# MSMEG_1011 (Short chain dehydrogenase) in Mycolicibacterium smegmatis

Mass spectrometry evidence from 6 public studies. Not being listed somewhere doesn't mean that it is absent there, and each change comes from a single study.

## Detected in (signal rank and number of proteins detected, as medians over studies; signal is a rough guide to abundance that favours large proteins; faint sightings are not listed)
* cultured cells: rank 980 of 3600 (5 studies, 580 to 1700)

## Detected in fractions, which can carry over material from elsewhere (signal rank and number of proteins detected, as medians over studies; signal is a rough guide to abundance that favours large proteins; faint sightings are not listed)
* cultured cells, ribosomes: rank 850 of 3100 (1 study)

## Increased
* zinc-limited vs zinc-replete medium, in Mycolicibacterium smegmatis mc2155 wild-type cultures: quantified only in WT zinc-limited (n=3)